Arabidopsis thaliana PORC Protochlorophyllide reductase C, chloroplastic

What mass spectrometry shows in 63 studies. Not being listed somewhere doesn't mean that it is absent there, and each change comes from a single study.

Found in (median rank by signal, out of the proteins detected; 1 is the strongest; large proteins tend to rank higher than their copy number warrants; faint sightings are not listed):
shoot [rank 330 of 4400 (5 studies, 120 to 1000)]
rosette [rank 320 of 2500 (5 studies, 280 to 630)]
leaf epidermis (Arabidopsis thaliana with Fusarium graminearum) [rank 400 of 3600 (1 study)]
leaf epidermis [rank 430 of 3700 (1 study)]
leaf [rank 400 of 2100 (17 studies, middle half 240 to 580)]
seedling [rank 600 of 3800 (18 studies, middle half 420 to 1000)]
whole plant [rank 1200 of 4800 (4 studies, 420 to 3000)]
seedling (Arabidopsis thaliana with Actinacidiphila cocklensis) [rank 1100 of 2400 (1 study)]
seedling (Arabidopsis thaliana with Actinacidiphila bryophytorum) [rank 1100 of 2400 (1 study)]

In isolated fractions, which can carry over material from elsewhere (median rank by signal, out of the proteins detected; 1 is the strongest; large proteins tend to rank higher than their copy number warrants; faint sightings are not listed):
thylakoid, stroma lamellae [rank 31 of 410 (1 study)]
leaf, chloroplasts [rank 61 of 1400 (1 study)]
chloroplasts [rank 160 of 3700 (1 study)]
shoot, thylakoids [rank 170 of 2600 (1 study)]
leaf, thylakoid BN-PAGE band 1 [rank 86 of 460 (1 study)]
thylakoid, grana [rank 68 of 240 (1 study)]
leaf, thylakoid membranes [rank 150 of 1100 (3 studies, 120 to 160)]
leaf, thylakoid BN-PAGE band 2 [rank 110 of 440 (1 study)]
leaf, cell wall [rank 340 of 2300 (1 study)]
leaf, ammonium sulfate fraction [rank 280 of 1300 (1 study)]
leaf, membranes [rank 470 of 2600 (1 study)]

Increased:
seeds of Arabidopsis thaliana accession Col-0; imbibed (48 h) vs freshly harvested seeds, polysomal fraction: 4.1x (n=3)
seedlings of Arabidopsis thaliana Col-0; clpc1 mutant vs wild type: 1.6x (n=3)
whole seedlings of Arabidopsis thaliana Col-0 grown 3 days in the dark; 72 h white light vs 0 h (etiolated): 3.9x (n=3)
whole seedlings of Arabidopsis thaliana Col-0 grown 3 days in the dark; 96 h white light vs 0 h (etiolated): 4x (n=3)
Arabidopsis thaliana plants; carbon starvation vs control with carbon, in atg5 knockout: 2.6x (n=4)
Arabidopsis thaliana plants; nitrogen starvation vs control with nitrogen, in atg5 knockout: 1.6x (n=4)
Arabidopsis thaliana plants; carbon starvation vs control with carbon, in atg8 nine-gene mutant: 2.6x (n=4)

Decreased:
rosette leaves of hydroponically grown Arabidopsis thaliana Col-0 plants; iron deficiency vs control: 2.2x (n=4)
rosette leaves of hydroponically grown Arabidopsis thaliana Col-0 plants; simultaneous copper and iron deficiency vs control: 2.8x (n=4)
leaves of 28-day-old Arabidopsis thaliana plants; pNHP1 line vs wild type: 1.7x (n=3)
leaves of 28-day-old Arabidopsis thaliana plants; pNHP2 line vs wild type: 1.7x (n=3)
3-day-old Arabidopsis thaliana seedlings; bpg2 mutant with heterozygous uS10c deletion vs wild type: 2.5x (n=3)
seedlings of Arabidopsis thaliana Col-0; 150 mM NaCl for 2 days vs untreated, in Col-0: 2.5x (n=3)
6-day-old Arabidopsis thaliana Col-0 seedlings; lincomycin vs untreated, in Col-0: 20x (n=3)
6-day-old Arabidopsis thaliana gun1-102 mutant seedlings; lincomycin vs untreated, in gun1-102 mutant: 19x (n=3)
whole Arabidopsis thaliana plants; var1-1 mutant vs wild type, under cold stress at 12 °C: 5.5x (n=3)
shoots of 14-day-old Arabidopsis thaliana seedlings grown on MS Gelzan plates; proUBQ10::sfGFP-MfnG (OMY-producing) vs wild type: 1.5x (n=3)
Arabidopsis thaliana plants; nitrogen starvation vs control with nitrogen, in atg7 knockout: quantified only in atg7 control (n=4)
Arabidopsis thaliana plants; nitrogen starvation vs control with nitrogen, in atg8 nine-gene mutant: 7.9x (n=4)

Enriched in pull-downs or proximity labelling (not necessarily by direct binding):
affinity purifications from Arabidopsis thaliana seedlings; RPT4a pull-down vs untagged Col-0 control, both without ATP: 2.3x (n=3)
anti-GFP pull-downs from 7-day-old Arabidopsis thaliana seedlings expressing AP-3β-GFP vs anti-GFP pull-downs from 7-day-old Arabidopsis thaliana seedlings expressing GFP; AP-3β-GFP pull-down vs GFP alone: quantified only in AP-3β-GFP (n=2)
anti-GFP pull-downs from three-week-old Arabidopsis thaliana plants; SWP73B-YFP pull-down vs YFP-only control: 4.9x (n=6)